**Streptomyces coelicolor atpG – ATP synthase gamma chain**

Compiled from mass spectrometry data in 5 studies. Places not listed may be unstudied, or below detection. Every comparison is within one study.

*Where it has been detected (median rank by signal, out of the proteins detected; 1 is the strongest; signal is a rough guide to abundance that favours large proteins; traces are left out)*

  cultured cells; no. 170 of 1900 (4 studies, 140 to 210)

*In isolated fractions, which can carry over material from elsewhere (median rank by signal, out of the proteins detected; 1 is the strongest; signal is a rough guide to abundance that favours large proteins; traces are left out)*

  cultured cells, 70S ribosome fraction; no. 79 of 390 (1 study)

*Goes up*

  Streptomyces coelicolor colonies grown on SFM agar | strain 2H1I vs wild type | 1.6-fold (n=3)
  Streptomyces coelicolor colonies grown on SFM agar | strain 9H1A vs wild type | 1.7-fold (n=3)

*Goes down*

  Streptomyces coelicolor colonies grown on SFM agar | strain 8H1B vs wild type | 1.6-fold (n=3)
  Streptomyces coelicolor colonies grown on SFM agar | strain 9H1B vs wild type | 1.5-fold (n=3)